== Protein abundance in Chlamydomonas reinhardtii cells grown mixotrophically in TAP medium (1 to 323 of 7107) ==

Whole cells of the green alga Chlamydomonas reinhardtii were grown in TAP medium, which supplies acetate as a carbon source alongside light, and harvested at exponential phase for label-free proteomics. The cultures included strains whose chloroplast genome had been engineered, for example to carry reporter genes or enzymes of a synthetic photorespiration bypass, and their measurements are pooled here.

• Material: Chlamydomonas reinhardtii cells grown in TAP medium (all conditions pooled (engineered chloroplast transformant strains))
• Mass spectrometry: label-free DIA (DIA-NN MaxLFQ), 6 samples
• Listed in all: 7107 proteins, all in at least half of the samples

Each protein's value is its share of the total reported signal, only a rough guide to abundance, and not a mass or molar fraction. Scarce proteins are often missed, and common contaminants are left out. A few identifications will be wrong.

gene	description	share (%)
cabII-1	Chlorophyll a-b binding protein of LHCII type I, chloroplastic	4.2
PSBQ	Oxygen-evolving enhancer protein 3, chloroplastic	2.5
PSBP	Oxygen-evolving enhancer protein 2, chloroplastic	1.6
CHLRE_08g382500v5	40S ribosomal protein S25	1.5
ATP2	ATP synthase subunit beta, mitochondrial	1.5
TUBB1	Tubulin beta-1/beta-2 chain	1.4
PSAH	Photosystem I reaction center subunit VI, chloroplastic	1.3
MDH2	malate dehydrogenase	1.3
CHLRE_12g520500v5	60S acidic ribosomal protein P0	1.2
PSBO	Oxygen-evolving enhancer protein 1, chloroplastic	1.2
atpB	ATP synthase subunit beta, chloroplastic	1
CHLRE_09g392350v5	RRM domain-containing protein	1
CHLRE_12g513200v5	phosphopyruvate hydratase	0.95
CHLRE_02g114600v5	Peroxiredoxin	0.9
CHLRE_12g528000v5	CBS domain-containing protein	0.81
cox2	cytochrome-c oxidase	0.81
CHLRE_06g261450v5	Uncharacterized protein	0.7
CSBP	Sedoheptulose-1,7-bisphosphatase, chloroplastic	0.65
MS1	Malate synthase	0.64
CHLRE_03g204250v5	Adenosylhomocysteinase	0.63
GAPA	Glyceraldehyde-3-phosphate dehydrogenase A, chloroplastic	0.6
CHLRE_06g282800v5	isocitrate lyase	0.59
CHLRE_06g263450v5	Elongation factor Tu, chloroplastic	0.55
CHLRE_03g180750v5	5-methyltetrahydropteroyltriglutamate--homocysteine S-methyltransferase	0.55
psaA	Photosystem I P700 chlorophyll a apoprotein A1	0.52
CHLRE_06g306300v5	Mg-protoporphyrin IX chelatase	0.5
atpA	ATP synthase subunit alpha, chloroplastic	0.48
NADP-mdh	malate dehydrogenase (NADP(+))	0.47
CHLRE_17g701200v5	Large ribosomal subunit protein eL14 domain-containing protein	0.47
thioredoxin	Peroxiredoxin	0.45
CHLRE_01g034400v5	Glucosamine/galactosamine-6-phosphate isomerase domain-containing protein	0.45
CHLRE_07g344400v5	Phosphoglycerate dehydrogenase	0.44
H4-I	Histone H4	0.44
CHLRE_03g149100v5	Citrate synthase	0.44
CHLRE_16g663900v5	hydroxymethylbilane synthase	0.42
CHLRE_02g081050v5	Flagellar associated protein	0.41
CHLRE_03g182150v5	TPM domain-containing protein	0.41
CHLRE_06g293950v5	Serine hydroxymethyltransferase	0.4
CHLRE_12g483950v5	Malate dehydrogenase	0.38
CHLRE_06g256250v5	Maintenance of Photosystem II under High light 2 C-terminal domain-containing protein	0.37
CHLRE_11g476750v5	Ferredoxin--NADP reductase, chloroplastic	0.36
RBCS1	Ribulose bisphosphate carboxylase small subunit, chloroplastic 1	0.35
CHLRE_07g353450v5	Acetyl-coenzyme A synthetase	0.34
PDI	Protein disulfide-isomerase	0.34
lhcb5	Chlorophyll a-b binding protein, chloroplastic	0.34
CHLRE_01g050950v5	geranylgeranyl diphosphate reductase	0.34
CHLRE_03g185550v5	Sedoheptulose-1,7-bisphosphatase, chloroplastic	0.33
CYC1	Cytochrome c	0.33
CHLRE_03g189800v5	peptidylprolyl isomerase	0.33
GBP1	Gbp1p	0.33
CHLRE_09g416350v5	Uncharacterized protein	0.32
psbD	Photosystem II D2 protein	0.32
CHLRE_13g573351v5	Small ribosomal subunit protein uS9c	0.32
CHLRE_06g285401v5	Uncharacterized protein	0.32
CHLRE_11g467770v5	Phosphoglycerate kinase	0.31
CHLRE_06g298650v5	RNA helicase	0.31
CHLRE_10g434750v5	Acetohydroxy-acid reductoisomerase	0.31
FSD1	Superoxide dismutase	0.29
CHLRE_04g231222v5	SRCR domain-containing protein	0.29
ALDCHL	Fructose-bisphosphate aldolase 1, chloroplastic	0.29
PRKA	Phosphoribulokinase, chloroplastic	0.28
CHLRE_02g143050v5	Uncharacterized protein	0.28
rbcL	Ribulose bisphosphate carboxylase large chain	0.28
CHLRE_06g282500v5	Large ribosomal subunit protein uL23c	0.28
CHLRE_08g358562v5	20 kDa chaperonin, chloroplastic	0.27
CHLRE_12g512300v5	Lipoxygenase	0.27
CHLRE_12g559250v5	14-3-3 domain-containing protein	0.27
erb14	14-3-3-like protein	0.27
CHLRE_12g494850v5	adenylate kinase	0.26
CHLRE_02g080700v5	Uncharacterized protein	0.25
CHLRE_08g372100v5	Uncharacterized protein	0.25
CHLRE_09g417150v5	Catalase	0.25
CHLRE_17g701650v5	60S ribosomal protein L27	0.25
CHLRE_08g360900v5	Uncharacterized protein	0.25
CHLRE_02g080200v5	transketolase	0.24
STA6	Glucose-1-phosphate adenylyltransferase	0.24
CHLRE_17g734200v5	LL-diaminopimelate aminotransferase	0.23
CHLRE_01g010400v5	Uncharacterized protein	0.23
tufA	Elongation factor Tu, chloroplastic	0.22
PETE	Plastocyanin, chloroplastic	0.22
CHLRE_02g081250v5	Uncharacterized protein	0.22
CHLRE_02g141400v5	phosphoenolpyruvate carboxykinase (ATP)	0.22
CHLRE_09g400650v5	40S ribosomal protein S6	0.22
CHLRE_09g386750v5	Histidine kinase/HSP90-like ATPase domain-containing protein	0.21
psaD	Photosystem I reaction center subunit II, chloroplastic	0.21
CHLRE_02g091050v5	Delta-aminolevulinic acid dehydratase	0.2
Lhcb4	Chlorophyll a-b binding protein CP29	0.2
CHLRE_10g465550v5	Clp R domain-containing protein	0.2
CHLRE_13g603700v5	Actin	0.2
CHLRE_10g451900v5	Tryptophan synthase beta chain-like PALP domain-containing protein	0.2
RB38	38 kDa RNA-binding protein	0.2
CHLRE_17g734500v5	Uncharacterized protein	0.2
CHLRE_16g672650v5	Mitochondrial substrate carrier protein	0.19
CHLRE_12g500500v5	Methyltransferase	0.19
CHLRE_14g633550v5	SCP2 domain-containing protein	0.19
CHLRE_12g498250v5	Uncharacterized protein	0.19
CHLRE_06g278135v5	Ribosomal protein L21	0.19
LhcI-5	Chlorophyll a-b binding protein, chloroplastic	0.19
CHLRE_06g294950v5	Uncharacterized protein	0.19
psbB	Photosystem II CP47 reaction center protein	0.18
CHLRE_43g760497v5	Clp R domain-containing protein	0.18
CHLRE_13g581600v5	Uncharacterized protein	0.18
CHLRE_03g152150v5	C2H2-type domain-containing protein	0.18
CHLRE_10g461050v5	H(+)-transporting two-sector ATPase	0.18
CHLRE_07g321800v5	Uncharacterized protein	0.18
CHLRE_13g581650v5	Plastid ribosomal protein L7/L12	0.17
CHLRE_06g262700v5	Cytochrome b-c1 complex subunit 7	0.17
CHLRE_01g042750v5	Aconitate hydratase, mitochondrial	0.17
CHLRE_03g175400v5	Glucose-6-phosphate isomerase	0.17
CHLRE_12g516200v5	Elongation factor Tu, chloroplastic	0.17
CHLRE_08g359750v5	Uncharacterized protein	0.17
CHLRE_05g233900v5	Plant heme peroxidase family profile domain-containing protein	0.17
CHLRE_16g685550v5	Cysteine synthase	0.16
CHLRE_01g061077v5	Uncharacterized protein	0.16
petB	Cytochrome b6	0.16
Pmp1	LciB	0.16
CHLRE_07g325736v5	Plastid lipid-associated protein/fibrillin conserved domain-containing protein	0.16
CHLRE_01g055408v5	acetate--CoA ligase	0.16
METM	S-adenosylmethionine synthase	0.16
CHLRE_14g612450v5	Large ribosomal subunit protein uL15/eL18 domain-containing protein	0.15
PSAF	Photosystem I reaction center subunit III, chloroplastic	0.15
CHLRE_09g416150v5	Mitochondrial NADH:ubiquinone oxidoreductase 19 kDa subunit	0.15
CHLRE_16g660150v5	Small ribosomal subunit protein uS10	0.15
CHLRE_01g032650v5	Transaldolase	0.15
rpl5	Large ribosomal subunit protein uL5c	0.15
CHLRE_07g339150v5	Uncharacterized protein	0.14
CHLRE_01g004300v5	Asparagine synthetase [glutamine-hydrolyzing]	0.14
CHLRE_09g401886v5	Cytochrome c peroxidase, mitochondrial	0.14
CHLRE_03g172000v5	3-oxoacyl-[acyl-carrier-protein] reductase	0.14
GAPC	Glyceraldehyde-3-phosphate dehydrogenase, cytosolic	0.14
CHLRE_15g635850v5	ATP synthase subunit gamma, mitochondrial	0.14
CHLRE_14g630100v5	60S ribosomal protein L13	0.14
CHLRE_09g410250v5	Uncharacterized protein	0.13
CHLRE_03g178450v5	Protein groES	0.13
CHLRE_14g630847v5	Uncharacterized protein	0.13
CHLRE_48g761197v5	Large ribosomal subunit protein uL3c	0.13
CHLRE_17g719000v5	RNA helicase	0.13
petA	Cytochrome f	0.13
CHLRE_08g366400v5	Ubiquitin receptor RAD23	0.13
CHLRE_01g004500v5	Aconitase/3-isopropylmalate dehydratase large subunit alpha/beta/alpha domain-containing protein	0.12
CHLRE_06g250100v5	Uncharacterized protein	0.12
CHLRE_13g583550v5	Chloroplast vesicle-inducing protein in plastids 1	0.12
CHLRE_09g393358v5	Hyaluronan/mRNA-binding protein domain-containing protein	0.12
CHLRE_10g447100v5	Mitochondrial glycoprotein	0.12
CHLRE_09g394065v5	SAP domain-containing protein	0.12
CHLRE_01g044800v5	formate C-acetyltransferase	0.12
CHLRE_12g533550v5	Pyruvate kinase	0.12
CHLRE_02g142687v5	ADP-ribosylation factor	0.12
CHLRE_06g269050v5	NAD(P)-binding domain-containing protein	0.11
CHLRE_12g514750v5	Citrate synthase	0.11
CHLRE_09g387726v5	Aspartate aminotransferase	0.11
CHLRE_01g013700v5	Uncharacterized protein	0.11
CHLRE_17g741850v5	RRM domain-containing protein	0.11
CHLRE_12g532100v5	Flagellar associated protein	0.11
CHLRE_02g143250v5	Isopropylmalate dehydrogenase-like domain-containing protein	0.11
CHLRE_02g143200v5	Alanine--tRNA ligase	0.11
CHLRE_04g222700v5	Elongation factor 3	0.11
CHLRE_09g389689v5	aspartate-semialdehyde dehydrogenase	0.11
Nab1	Putative nucleic acid binding protein	0.11
CHLRE_11g477300v5	Phosphatase PP2A regulatory subunit A/Splicing factor 3B subunit 1-like HEAT repeat domain-containing protein	0.11
CHLRE_03g150300v5	EF-hand domain-containing protein	0.11
CHLRE_17g723650v5	acetyl-CoA C-acyltransferase	0.11
CHLRE_03g146187v5	Semialdehyde dehydrogenase NAD-binding domain-containing protein	0.11
CHLRE_02g106600v5	Small ribosomal subunit protein eS19	0.1
CHLRE_11g479050v5	peptidylprolyl isomerase	0.1
CHLRE_09g388467v5	Guanosine nucleotide diphosphate dissociation inhibitor	0.1
gp2	Cell wall glycoprotein GP2	0.1
CHLRE_01g033550v5	protein disulfide-isomerase	0.1
CHLRE_17g729150v5	RRM domain-containing protein	0.099
CHLRE_04g221400v5	Uncharacterized protein	0.099
CHLRE_02g111450v5	Uncharacterized protein	0.097
CHLRE_16g672300v5	HMG box domain-containing protein	0.097
CHLRE_12g510650v5	fructose-bisphosphatase	0.097
CHLRE_12g509050v5	PsbP C-terminal domain-containing protein	0.097
CHLRE_13g586300v5	peptidylprolyl isomerase	0.095
TRXH	Thioredoxin H-type	0.095
CHLRE_12g544450v5	Flagellar associated protein	0.093
Cpx1	coproporphyrinogen oxidase	0.093
CHLRE_07g357850v5	Large ribosomal subunit protein eL22	0.093
CHLRE_10g456200v5	40S ribosomal protein S24	0.092
CHLRE_16g680000v5	Oligomycin sensitivity conferral protein	0.092
CHLRE_06g259850v5	Uncharacterized protein	0.091
CHLRE_07g325400v5	3-isopropylmalate dehydrogenase	0.09
ATPD	ATP synthase delta chain, chloroplastic	0.09
CHLRE_01g038400v5	Calreticulin	0.09
PHOA	Alpha-1,4 glucan phosphorylase	0.089
TIM	Chloroplast triosephosphate isomerase	0.089
CHLRE_13g568900v5	Uncharacterized protein	0.089
GBLP	Small ribosomal subunit protein RACK1	0.087
CHLRE_12g497300v5	Rhodanese domain-containing protein	0.087
CHLRE_12g494050v5	Large ribosomal subunit protein uL6 alpha-beta domain-containing protein	0.086
CHLRE_12g490350v5	4-hydroxy-3-methylbut-2-en-1-yl diphosphate synthase (ferredoxin), chloroplastic	0.085
GLN1	Glutamine synthetase cytosolic isozyme	0.085
CHLRE_08g359350v5	Biotin carboxylase	0.085
atpF	ATP synthase subunit b, chloroplastic	0.084
CHLRE_02g083950v5	30S ribosomal protein 3, chloroplastic	0.084
CHLRE_09g410650v5	ATP phosphoribosyltransferase	0.084
EZY22	NAD-dependent epimerase/dehydratase	0.084
CHLRE_01g005050v5	Golgi apparatus protein 1	0.084
CHLRE_02g092400v5	NTF2 domain-containing protein	0.084
CHLRE_06g272950v5	Uncharacterized protein	0.084
CHLRE_12g557600v5	adenylate kinase	0.083
PSAG	Photosystem I reaction center subunit V, chloroplastic	0.083
TUBA1	Tubulin alpha-1 chain	0.083
CHLRE_16g651550v5	Uncharacterized protein	0.083
CHLRE_02g088900v5	Ribosomal protein	0.082
CHLRE_01g027000v5	Uncharacterized protein	0.082
CHLRE_11g478800v5	Uncharacterized protein	0.081
CHLRE_16g672800v5	mannose-1-phosphate guanylyltransferase	0.081
CHLRE_16g652550v5	Large ribosomal subunit protein uL24c	0.081
CHLRE_12g523850v5	mitochondrial processing peptidase	0.08
CHLRE_03g157700v5	Uncharacterized protein	0.08
CHLRE_12g512000v5	Golgi apparatus protein 1	0.08
CHLRE_16g673729v5	Uncharacterized protein	0.079
CHLRE_12g556050v5	Large ribosomal subunit protein bL9c	0.079
CHLRE_10g440450v5	Photosystem II reaction center Psb28 protein	0.079
CHLRE_02g142800v5	Uncharacterized protein	0.079
CHLRE_12g530650v5	Glutamine synthetase	0.078
CHLRE_10g452450v5	Uncharacterized protein	0.078
CHLRE_02g145800v5	Malate dehydrogenase	0.078
CHLRE_10g423250v5	Malate dehydrogenase	0.078
GSA	Glutamate-1-semialdehyde 2,1-aminomutase, chloroplastic	0.078
rpl23	Large ribosomal subunit protein uL23c	0.078
CHLRE_03g156050v5	Ribosome-recycling factor, chloroplastic	0.076
CHLRE_11g468550v5	V-type proton ATPase subunit G	0.076
CHLRE_06g273700v5	Photosystem II stability/assembly factor	0.076
CHLRE_06g293150v5	Phosphoglycerate mutase	0.075
CHLRE_01g042800v5	Divinyl chlorophyllide a 8-vinyl-reductase, chloroplastic	0.074
CHLRE_16g662702v5	RRM domain-containing protein	0.074
CHLRE_01g051500v5	Uncharacterized protein	0.074
CHLRE_08g370450v5	GrpE protein homolog	0.073
CHLRE_07g314150v5	Zeta-carotene desaturase	0.073
CHLRE_12g529651v5	60S ribosomal protein L7a	0.073
CHLRE_09g391097v5	TRASH domain-containing protein	0.073
CHLRE_02g102250v5	40S ribosomal protein S3	0.073
CHLRE_07g328200v5	PsbP C-terminal domain-containing protein	0.073
CHLRE_12g543350v5	S-(hydroxymethyl)glutathione dehydrogenase	0.072
LhcII-1.3	Chlorophyll a-b binding protein, chloroplastic	0.072
CHLRE_12g560300v5	RRM domain-containing protein	0.071
CHLRE_06g308250v5	40S ribosomal protein S4	0.071
CHLRE_12g530300v5	peptidylprolyl isomerase	0.071
CHLRE_04g214500v5	Isocitrate dehydrogenase	0.071
CHLRE_07g331550v5	Phosphoserine aminotransferase	0.071
CHLRE_17g720050v5	AAA+ ATPase domain-containing protein	0.071
PETO	Cytochrome b6-f complex subunit petO, chloroplastic	0.071
CHLRE_12g510400v5	Uncharacterized protein	0.07
CHLRE_01g054850v5	Uncharacterized protein	0.07
EZY11	UDP-arabinopyranose mutase	0.07
CHLRE_06g278210v5	phosphoglucomutase (alpha-D-glucose-1,6-bisphosphate-dependent)	0.07
CHLRE_17g696250v5	MI domain-containing protein	0.07
CHLREDRAFT_168484	Small ribosomal subunit protein eS1	0.069
CHLRE_06g269950v5	Uncharacterized protein	0.069
Fer1	Ferritin	0.069
CHLRE_09g411900v5	Serine hydroxymethyltransferase	0.069
CHLRE_16g690431v5	FAD-binding domain-containing protein	0.069
CHLRE_06g255100v5	Uncharacterized protein	0.068
Lhca1	Chlorophyll a-b binding protein, chloroplastic	0.067
CHLRE_03g199900v5	eIF-4F 25 kDa subunit	0.067
ATPF2	ATP synthase subunit b', chloroplastic	0.067
CHLRE_06g282000v5	starch synthase	0.067
CHLRE_16g677000v5	Uncharacterized protein	0.067
CHLRE_15g644051v5	MoxR domain-containing protein	0.066
CHLRE_10g436500v5	Survival protein SurE-like phosphatase/nucleotidase domain-containing protein	0.066
CHLRE_01g037850v5	Lipoyl-binding domain-containing protein	0.066
CHLRE_14g619550v5	Proteasome alpha-type subunits domain-containing protein	0.066
cpn60C	Mitochondrial chaperonin 60	0.065
CHLRE_14g621650v5	Malonyl-CoA:ACP transacylase (MAT) domain-containing protein	0.065
CHLRE_09g394200v5	FAS1 domain-containing protein	0.065
CHLRE_02g143307v5	Clp ATPase C-terminal domain-containing protein	0.065
CHLRE_09g393200v5	Uncharacterized protein	0.064
CHLRE_07g321750v5	Uncharacterized protein	0.064
CHLRE_03g204601v5	Adenosine kinase	0.064
CHLRE_09g393765v5	LysM domain-containing protein	0.064
FAP	Fatty acid photodecarboxylase, chloroplastic	0.063
CHLRE_10g456050v5	NAD(P)H dehydrogenase (quinone)	0.063
CHLRE_12g500150v5	Aldehyde dehydrogenase domain-containing protein	0.062
CHLRE_09g411100v5	Plectin/eS10 N-terminal domain-containing protein	0.062
CHLRE_02g076350v5	Vacuolar proton pump subunit B	0.062
CHLRE_08g361850v5	Uncharacterized protein	0.061
CHLRE_01g001100v5	Uncharacterized protein	0.061
CHLRE_11g468950v5	Complex III subunit 9	0.061
psaB	Photosystem I P700 chlorophyll a apoprotein A2	0.061
CHLRE_06g259150v5	Elongation factor Tu	0.061
CHLRE_07g325500v5	magnesium chelatase	0.06
LhcI-4	Chlorophyll a-b binding protein, chloroplastic	0.06
CHLRE_09g405800v5	CBS domain-containing protein	0.06
CHLRE_10g456000v5	NAD(P)H dehydrogenase (quinone)	0.06
Ppx1	Protoporphyrinogen oxidase	0.06
psbA	Photosystem II protein D1	0.059
CHLRE_01g027800v5	V-type proton ATPase subunit H	0.059
CHLRE_03g145967v5	tRNA-binding domain-containing protein	0.058
CHLRE_09g388200v5	Uncharacterized protein	0.058
CHLRE_09g388726v5	Crossover junction endonuclease MUS81-like HHH domain-containing protein	0.058
CHLRE_01g026450v5	RRM domain-containing protein	0.058
CHLRE_06g272850v5	Uncharacterized protein	0.058
CHLRE_12g509750v5	Uncharacterized protein	0.057
CHLRE_02g094100v5	Thioredoxin domain-containing protein	0.057
EFTS	Elongation factor Ts, mitochondrial	0.057
CHLRE_12g537800v5	60S ribosomal protein L7	0.056
CHLRE_09g405050v5	Uncharacterized protein	0.056
CHLRE_17g703700v5	Succinate--CoA ligase	0.056
CHLRE_16g675550v5	peptidylprolyl isomerase	0.055
CHLRE_06g290950v5	Small ribosomal subunit protein uS7 domain-containing protein	0.055
CHLRE_13g567700v5	Histone H2A	0.055
CHLRE_12g504550v5	Histone H2B	0.055
CHLRE_03g190500v5	Glucosidase II subunit alpha	0.055
CHLRE_05g233050v5	Uncharacterized protein	0.055
CHLRE_06g308950v5	Reticulon-like protein	0.054
CHLRE_01g020918v5	Peptidase M16C associated domain-containing protein	0.054
CHLRE_13g567950v5	Glucose-1-phosphate adenylyltransferase	0.054
CHLRE_10g451950v5	alanine transaminase	0.054
CHLRE_12g546050v5	1-deoxy-D-xylulose-5-phosphate reductoisomerase	0.053
CHLRE_10g427700v5	RNA helicase	0.053
CHLRE_07g357350v5	Nitrogen regulatory protein PII	0.053
CHLRE_02g073700v5	Uroporphyrinogen decarboxylase	0.053
CHLRE_12g519350v5	Prohibitin	0.052
CHLRE_06g272050v5	phosphoglycerate mutase (2,3-diphosphoglycerate-independent)	0.052
CHLRE_03g194400v5	Eukaryotic translation initiation factor 3 subunit I	0.052
risp	Cytochrome b-c1 complex subunit Rieske, mitochondrial	0.051
CHLRE_17g746997v5	alcohol dehydrogenase	0.051
CHLRE_03g193800v5	asparagine--tRNA ligase	0.051
CHLRE_12g532550v5	60S ribosomal protein L13a	0.051
EZY10	Adrenodoxin reductase	0.051

Light-harvesting and oxygen-evolving complex proteins of photosystem II lead the list, together with chloroplast and mitochondrial ATP synthase subunits and tubulin. Malate synthase, isocitrate lyase and acetyl-CoA synthetase also rank highly, in keeping with acetate being assimilated through the glyoxylate cycle in TAP-grown cells. Because several engineered strains are pooled, the ranks reflect a mixture rather than any single genotype.